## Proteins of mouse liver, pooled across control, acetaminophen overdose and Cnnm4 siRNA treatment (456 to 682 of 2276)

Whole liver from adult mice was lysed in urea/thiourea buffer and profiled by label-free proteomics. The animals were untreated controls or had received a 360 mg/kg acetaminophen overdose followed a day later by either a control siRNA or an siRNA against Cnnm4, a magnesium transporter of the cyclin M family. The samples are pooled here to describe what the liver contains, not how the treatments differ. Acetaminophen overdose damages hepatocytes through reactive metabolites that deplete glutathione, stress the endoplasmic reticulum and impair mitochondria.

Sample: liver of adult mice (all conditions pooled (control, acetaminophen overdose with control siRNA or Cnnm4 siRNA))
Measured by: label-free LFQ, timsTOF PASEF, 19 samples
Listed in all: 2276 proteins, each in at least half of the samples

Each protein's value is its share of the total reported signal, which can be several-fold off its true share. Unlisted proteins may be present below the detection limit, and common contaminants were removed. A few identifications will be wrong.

456. Copa (Coatomer subunit alpha) [0.045%]
457. Anxa6 (Annexin A6) [0.045%]
458. Tufm (Elongation factor Tu, mitochondrial) [0.044%]
459. Uqcrq (Cytochrome b-c1 complex subunit 8) [0.044%]
460. Tubb2a/Tubb2b (Tubulin beta-2A chain) [0.044%]
461. Hnrnpu (Heterogeneous nuclear ribonucleoprotein U) [0.044%]
462. Rps11 (Small ribosomal subunit protein uS17) [0.044%]
463. Apmap (Adipocyte plasma membrane-associated protein) [0.044%]
464. Slc25a11 (Mitochondrial 2-oxoglutarate/malate carrier protein) [0.044%]
465. Cct3 (T-complex protein 1 subunit gamma) [0.044%]
466. Trap1 (Heat shock protein 75 kDa, mitochondrial) [0.044%]
467. Cyp2d10 (Cytochrome P450 2D10) [0.043%]
468. Vapa (Vesicle-associated membrane protein-associated protein A) [0.043%]
469. Rpl17 (Large ribosomal subunit protein uL22) [0.043%]
470. Pgm1 (Phosphoglucomutase-1) [0.043%]
471. Pecr (Peroxisomal trans-2-enoyl-CoA reductase) [0.043%]
472. Ugt3a2 (UDP-glucuronosyltransferase 3A2) [0.043%]
473. Prdx5 (Peroxiredoxin-5, mitochondrial) [0.043%]
474. Oplah (5-oxoprolinase) [0.043%]
475. Dync1i2 (Cytoplasmic dynein 1 intermediate chain 2) [0.042%, found in 18 of 19]
476. Cbs (Cystathionine beta-synthase) [0.042%]
477. Gls2 (Glutaminase liver isoform, mitochondrial) [0.042%]
478. Arhgdia (Rho GDP-dissociation inhibitor 1) [0.042%]
479. Pdhb (Pyruvate dehydrogenase E1 component subunit beta, mitochondrial) [0.042%]
480. Uqcrb (Cytochrome b-c1 complex subunit 7) [0.042%]
481. Psma2 (Proteasome subunit alpha type-2) [0.042%]
482. Hsd3b5 (NADPH-dependent 3-keto-steroid reductase Hsd3b5) [0.042%]
483. Rnh1 (Ribonuclease inhibitor) [0.042%]
484. Ivd (Isovaleryl-CoA dehydrogenase, mitochondrial) [0.042%]
485. Aadat (Kynurenine/alpha-aminoadipate aminotransferase, mitochondrial) [0.042%]
486. Tcp1 (T-complex protein 1 subunit alpha) [0.042%]
487. Flnb (Filamin-B) [0.042%]
488. Pa2g4 (Proliferation-associated protein 2G4) [0.041%]
489. Slc38a3 (Sodium-coupled neutral amino acid transporter 3) [0.041%]
490. Gc (Vitamin D-binding protein) [0.041%]
491. Rps9 (Small ribosomal subunit protein uS4) [0.041%]
492. S100a8 (Protein S100-A8) [0.041%, found in 16 of 19]
493. Sdhc (Succinate dehydrogenase cytochrome b560 subunit, mitochondrial) [0.041%]
494. Cbr1 (Carbonyl reductase [NADPH] 1) [0.041%]
495. Creg1 (Protein CREG1) [0.041%]
496. Ehd3 (EH domain-containing protein 3) [0.041%]
497. Apob (Apolipoprotein B-100) [0.041%]
498. Rps7 (Small ribosomal subunit protein eS7) [0.04%]
499. Srsf7 (Serine/arginine-rich splicing factor 7) [0.04%, found in 18 of 19]
500. Lman1 (Protein ERGIC-53) [0.04%]
501. Vcl (Vinculin) [0.04%]
502. Ctsb (Cathepsin B) [0.04%]
503. Ttpa (Alpha-tocopherol transfer protein) [0.04%]
504. Cpt1a (Carnitine O-palmitoyltransferase 1, liver isoform) [0.04%]
505. Ppp1ca (Serine/threonine-protein phosphatase PP1-alpha catalytic subunit) [0.04%]
506. Acot12 (Acetyl-coenzyme A thioesterase) [0.04%]
507. Czib (CXXC motif containing zinc binding protein) [0.04%, found in 18 of 19]
508. Pepd (Xaa-Pro dipeptidase) [0.04%]
509. Xdh (Xanthine dehydrogenase/oxidase) [0.04%]
510. Cox6a1 (Cytochrome c oxidase subunit 6A1, mitochondrial) [0.04%]
511. Atp5f1d (ATP synthase F(1) complex subunit delta, mitochondrial) [0.04%, found in 16 of 19]
512. Fdps (Farnesyl pyrophosphate synthase) [0.04%]
513. Psma5 (Proteasome subunit alpha type-5) [0.039%]
514. Psma1 (Proteasome subunit alpha type-1) [0.039%]
515. Cct7 (T-complex protein 1 subunit eta) [0.039%]
516. Actr3 (Actin-related protein 3) [0.039%]
517. Dstn (Destrin) [0.039%]
518. Mmut (Methylmalonyl-CoA mutase, mitochondrial) [0.039%]
519. Park7 (Parkinson disease protein 7 homolog) [0.039%]
520. Bckdha (2-oxoisovalerate dehydrogenase subunit alpha, mitochondrial) [0.039%]
521. Aldh1b1 (Aldehyde dehydrogenase X, mitochondrial) [0.039%]
522. Cct4 (T-complex protein 1 subunit delta) [0.039%]
523. Ndufs3 (NADH dehydrogenase [ubiquinone] iron-sulfur protein 3, mitochondrial) [0.039%]
524. Macroh2a1 (Core histone macro-H2A.1) [0.039%]
525. Psma7 (Proteasome subunit alpha type-7) [0.039%]
526. Abcb11 (Bile salt export pump) [0.038%]
527. Msra (Mitochondrial peptide methionine sulfoxide reductase) [0.038%]
528. Hnrnpa3 (Heterogeneous nuclear ribonucleoprotein A3) [0.038%]
529. Rpl15 (Large ribosomal subunit protein eL15) [0.038%]
530. Pls3 (Plastin-3) [0.038%]
531. Sptbn1 (Spectrin beta chain, non-erythrocytic 1) [0.038%]
532. Usp7 (Ubiquitin carboxyl-terminal hydrolase 7) [0.038%, found in 18 of 19]
533. Psmb1 (Proteasome subunit beta type-1) [0.038%]
534. Prps1 (Ribose-phosphate pyrophosphokinase 1) [0.038%]
535. Rpl10/Rpl10l (Large ribosomal subunit protein uL16) [0.037%, found in 18 of 19]
536. Lmna (Prelamin-A/C) [0.037%]
537. Ctsd (Cathepsin D) [0.037%]
538. Iqgap2 (Ras GTPase-activating-like protein IQGAP2) [0.037%]
539. Hnrnpf (Heterogeneous nuclear ribonucleoprotein F) [0.037%]
540. C1qbp (Complement component 1 Q subcomponent-binding protein, mitochondrial) [0.037%]
541. Hint2 (Adenosine 5'-monophosphoramidase HINT2) [0.037%]
542. Dhdh (Trans-1,2-dihydrobenzene-1,2-diol dehydrogenase) [0.037%]
543. Vim (Vimentin) [0.037%]
544. Blvrb (Flavin reductase (NADPH)) [0.037%, found in 18 of 19]
545. Ldhd (Probable D-lactate dehydrogenase, mitochondrial) [0.037%]
546. Hnrnpc (Heterogeneous nuclear ribonucleoproteins C1/C2) [0.037%]
547. Eef1d (Elongation factor 1-delta) [0.037%]
548. Rpl7 (Large ribosomal subunit protein uL30) [0.037%]
549. Gpt2 (Alanine aminotransferase 2) [0.037%]
550. Plec (Plectin) [0.037%]
551. Hao1 (2-Hydroxyacid oxidase 1) [0.037%]
552. Ddx5 (Probable ATP-dependent RNA helicase DDX5) [0.037%]
553. Retsat (All-trans-retinol 13,14-reductase) [0.036%]
554. Maob (Amine oxidase [flavin-containing] B) [0.036%]
555. Arpc4 (Actin-related protein 2/3 complex subunit 4) [0.036%]
556. Acaa1a (3-ketoacyl-CoA thiolase A, peroxisomal) [0.036%]
557. Hm13 (Signal peptide peptidase) [0.036%, found in 18 of 19]
558. Hnrnpa1 (Heterogeneous nuclear ribonucleoprotein A1) [0.036%]
559. Dars1 (Aspartate--tRNA ligase, cytoplasmic) [0.036%]
560. Qprt (Nicotinate-nucleotide pyrophosphorylase [carboxylating]) [0.036%]
561. Hnrnpm (Heterogeneous nuclear ribonucleoprotein M) [0.036%]
562. Serpina1d (Alpha-1-antitrypsin 1-4) [0.035%]
563. Rps5 (Small ribosomal subunit protein uS7) [0.035%]
564. Itih4 (Inter alpha-trypsin inhibitor, heavy chain 4) [0.035%]
565. Dpyd (Dihydropyrimidine dehydrogenase [NADP(+)]) [0.035%]
566. Acad11 (Acyl-CoA dehydrogenase family member 11) [0.035%]
567. Psmb2 (Proteasome subunit beta type-2) [0.035%]
568. Rpl27 (Large ribosomal subunit protein eL27) [0.035%]
569. Naxe (NAD(P)H-hydrate epimerase) [0.035%]
570. Eml2 (Echinoderm microtubule-associated protein-like 2) [0.035%, found in 18 of 19]
571. Pm20d1 (N-fatty-acyl-amino acid synthase/hydrolase PM20D1) [0.035%]
572. Chdh (Choline dehydrogenase, mitochondrial) [0.035%]
573. Ndufv1 (NADH dehydrogenase [ubiquinone] flavoprotein 1, mitochondrial) [0.035%]
574. Apoe (Apolipoprotein E) [0.035%]
575. Hsd17b11 (Estradiol 17-beta-dehydrogenase 11) [0.034%]
576. Echdc3 (Enoyl-CoA hydratase domain-containing protein 3, mitochondrial) [0.034%]
577. Gclm (Glutamate--cysteine ligase regulatory subunit) [0.034%]
578. Wdr1 (WD repeat-containing protein 1) [0.034%]
579. H6pd (GDH/6PGL endoplasmic bifunctional protein) [0.034%]
580. Cct2 (T-complex protein 1 subunit beta) [0.034%]
581. Tmed10 (Transmembrane emp24 domain-containing protein 10) [0.034%]
582. Mtnd1 (NADH-ubiquinone oxidoreductase chain 1) [0.034%]
583. Gpd2 (Glycerol-3-phosphate dehydrogenase, mitochondrial) [0.034%]
584. Rpl23a (Large ribosomal subunit protein uL23) [0.034%]
585. Prodh (Proline dehydrogenase 1, mitochondrial) [0.034%]
586. Acsm5 (Acyl-coenzyme A synthetase ACSM5, mitochondrial) [0.033%]
587. Ddost (Dolichyl-diphosphooligosaccharide--protein glycosyltransferase 48 kDa subunit) [0.033%]
588. Apool (MICOS complex subunit Mic27) [0.033%]
589. Psma6 (Proteasome subunit alpha type-6) [0.033%]
590. Pkm (Pyruvate kinase PKM) [0.033%]
591. Gamt (Guanidinoacetate N-methyltransferase) [0.033%]
592. Rhoa/Rhoc (Transforming protein RhoA) [0.033%]
593. Rpl8 (Large ribosomal subunit protein uL2) [0.033%]
594. Ndufab1 (Acyl carrier protein, mitochondrial) [0.033%]
595. Rps8 (Small ribosomal subunit protein eS8) [0.033%]
596. Cisd1 (CDGSH iron-sulfur domain-containing protein 1) [0.033%]
597. Mtarc1 (Mitochondrial amidoxime-reducing component 1) [0.033%]
598. Ddx1 (ATP-dependent RNA helicase DDX1) [0.033%]
599. Pdha1 (Pyruvate dehydrogenase E1 component subunit alpha, somatic form, mitochondrial) [0.033%]
600. Suox (Sulfite oxidase, mitochondrial) [0.033%]
601. Rps15a (Small ribosomal subunit protein uS8) [0.033%]
602. Capza2 (F-actin-capping protein subunit alpha-2) [0.032%]
603. Ddah1 (N(G),N(G)-dimethylarginine dimethylaminohydrolase 1) [0.032%]
604. Apcs (Serum amyloid P-component) [0.032%, found in 16 of 19]
605. Mecr (Enoyl-[acyl-carrier-protein] reductase, mitochondrial) [0.032%]
606. Tecr (Very-long-chain enoyl-CoA reductase) [0.032%, found in 18 of 19]
607. Hnrnpl (Heterogeneous nuclear ribonucleoprotein L) [0.032%]
608. Hnrnpab (Heterogeneous nuclear ribonucleoprotein A/B) [0.032%]
609. Decr2 (Peroxisomal 2,4-dienoyl-CoA reductase [(3E)-enoyl-CoA-producing]) [0.032%, found in 18 of 19]
610. Hsdl2 (Hydroxysteroid dehydrogenase-like protein 2) [0.032%]
611. Cyp4a10 (Cytochrome P450 4A10) [0.032%]
612. Ecpas (Proteasome adapter and scaffold protein ECM29) [0.032%, found in 17 of 19]
613. Atp5mk (ATP synthase F(0) complex subunit k, mitochondrial) [0.032%, found in 18 of 19]
614. Cbr4 (3-oxoacyl-[acyl-carrier-protein] reductase) [0.032%]
615. Pcyt2 (Ethanolamine-phosphate cytidylyltransferase) [0.032%]
616. Clu (Clusterin) [0.032%]
617. Sfxn1 (Sideroflexin-1) [0.032%]
618. Ndufs2 (NADH dehydrogenase [ubiquinone] iron-sulfur protein 2, mitochondrial) [0.032%]
619. Hacd3 (Very-long-chain (3R)-3-hydroxyacyl-CoA dehydratase 3) [0.032%]
620. G3bp1 (Ras GTPase-activating protein-binding protein 1) [0.032%]
621. Plg (Plasminogen) [0.031%]
622. Hdhd3 (Haloacid dehalogenase-like hydrolase domain-containing protein 3) [0.031%]
623. Reep6 (Receptor expression-enhancing protein 6) [0.031%]
624. Mup3 (Major urinary protein 3) [0.031%]
625. Shmt1 (Serine hydroxymethyltransferase, cytosolic) [0.031%]
626. Hsd17b2 (Estradiol 17-beta-dehydrogenase 2) [0.031%]
627. Eif3b (Eukaryotic translation initiation factor 3 subunit B) [0.031%]
628. Picalm (Phosphatidylinositol-binding clathrin assembly protein) [0.031%]
629. Psmb4 (Proteasome subunit beta type-4) [0.031%]
630. Serpinc1 (Antithrombin-III) [0.031%]
631. Urah (5-hydroxyisourate hydrolase) [0.031%]
632. Lrp1 (Prolow-density lipoprotein receptor-related protein 1) [0.031%]
633. Eif2s3x (Eukaryotic translation initiation factor 2 subunit 3, X-linked) [0.031%]
634. Gars1 (Glycine--tRNA ligase) [0.03%, found in 18 of 19]
635. Pter (N-acetyltaurine hydrolase) [0.03%]
636. Lrpprc (Leucine-rich PPR motif-containing protein, mitochondrial) [0.03%]
637. Cope (Coatomer subunit epsilon) [0.03%]
638. Tuba4a (Tubulin alpha-4A chain) [0.03%, found in 18 of 19]
639. Ndufa9 (NADH dehydrogenase [ubiquinone] 1 alpha subcomplex subunit 9, mitochondrial) [0.03%]
640. Cp (Ceruloplasmin) [0.03%]
641. Slc4a1 (Band 3 anion transport protein) [0.03%]
642. Arpc3 (Actin-related protein 2/3 complex subunit 3) [0.03%]
643. Acaca (Acetyl-CoA carboxylase 1) [0.03%]
644. Aars1 (Alanine--tRNA ligase, cytoplasmic) [0.03%]
645. Dync1h1 (Cytoplasmic dynein 1 heavy chain 1) [0.03%]
646. Txndc5 (Thioredoxin domain-containing protein 5) [0.03%]
647. Acot1 (Acyl-coenzyme A thioesterase 1) [0.03%]
648. Ndufa6 (NADH dehydrogenase [ubiquinone] 1 alpha subcomplex subunit 6) [0.03%]
649. Ddx3x/D1Pas1 (ATP-dependent RNA helicase DDX3X) [0.03%]
650. Copb1 (Coatomer subunit beta) [0.03%]
651. Gclc (Glutamate--cysteine ligase catalytic subunit) [0.03%]
652. Cndp2 (Cytosolic non-specific dipeptidase) [0.029%]
653. Lactb (Serine beta-lactamase-like protein LACTB, mitochondrial) [0.029%]
654. Iah1 (Isoamyl acetate-hydrolyzing esterase 1 homolog) [0.029%]
655. Eif3a (Eukaryotic translation initiation factor 3 subunit A) [0.029%]
656. Mettl26 (Methyltransferase-like 26) [0.029%, found in 18 of 19]
657. Mccc1 (Methylcrotonoyl-CoA carboxylase subunit alpha, mitochondrial) [0.029%]
658. Serpina1e (Alpha-1-antitrypsin 1-5) [0.029%]
659. Cfl1 (Cofilin-1) [0.029%]
660. Lgals1 (Galectin-1) [0.029%]
661. Sec24a (Protein transport protein Sec24A) [0.029%]
662. Sqor (Sulfide:quinone oxidoreductase, mitochondrial) [0.029%]
663. Gbe1 (1,4-alpha-glucan-branching enzyme) [0.029%]
664. Rab1a (Ras-related protein Rab-1A) [0.028%]
665. Lonp1 (Lon protease homolog, mitochondrial) [0.028%]
666. Psmc6 (26S proteasome regulatory subunit 10B) [0.028%]
667. Uqcr10 (Cytochrome b-c1 complex subunit 9) [0.028%]
668. Cyp3a13 (Cytochrome P450 3A13) [0.028%]
669. Kpnb1 (Importin subunit beta-1) [0.028%]
670. Pbld1 (Phenazine biosynthesis-like domain-containing protein 1) [0.028%]
671. Rps27 (Small ribosomal subunit protein eS27) [0.028%]
672. Eif4e2 (Eukaryotic translation initiation factor 4E type 2) [0.028%, found in 17 of 19]
673. Arpc1b (Actin-related protein 2/3 complex subunit 1B) [0.028%]
674. Vps35 (Vacuolar protein sorting-associated protein 35) [0.028%, found in 18 of 19]
675. Txnl1 (Thioredoxin-like protein 1) [0.028%]
676. Gys2 (Glycogen [starch] synthase, liver) [0.028%]
677. Ncl (Nucleolin) [0.028%]
678. C4b (Complement C4-B) [0.028%]
679. Pgm5 (Phosphoglucomutase-like protein 5) [0.028%, found in 12 of 19]
680. Rpl18a (Large ribosomal subunit protein eL20) [0.028%, found in 18 of 19]
681. Acot2 (Acyl-coenzyme A thioesterase 2, mitochondrial) [0.028%]
682. H2az2/H2az1 (Histone H2A.V) [0.028%]